YJL045W (Succinate dehydrogenase [ubiquinone] flavoprotein subunit 2, mitochondrial), Saccharomyces cerevisiae

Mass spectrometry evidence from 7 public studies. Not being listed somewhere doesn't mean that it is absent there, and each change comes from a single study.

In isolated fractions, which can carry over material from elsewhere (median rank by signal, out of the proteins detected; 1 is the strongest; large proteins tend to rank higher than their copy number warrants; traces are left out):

- cultured cells, mitochondria; rank 190 of 3500 (2 studies, 170 to 220)

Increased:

- nitrogen limitation (C/N 50) vs carbon limitation [Saccharomyces cerevisiae chemostat cultures at dilution rate 0.2 per hour]: 1.7× (n=2)
- oleate vs glucose as carbon source [whole cells of Saccharomyces cerevisiae strain BY4741]: 5× (n=4)

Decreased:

- two-compartment scale-down system with glucose gradients vs single well-mixed chemostat [glucose-limited chemostat cultures of Saccharomyces cerevisiae CEN.PK113-7D]: 1.9× (n=18)
- glycerol-evolved clones vs parental strain, grown in the glycerol evolution medium [diploid wine yeast Saccharomyces cerevisiae cultures grown in the glycerol evolution medium (glycerol, phenylalanine, threonine)]: 3.1× (n=3)
- 2 h recovery vs YPE growth, wild type [Saccharomyces cerevisiae cells]: 1.7× (n=3)
- pho81 deletion vs wild type, both under phosphate starvation [Saccharomyces cerevisiae W303-derived yeast cells]: quantified only in WT phosphate-starved (n=3)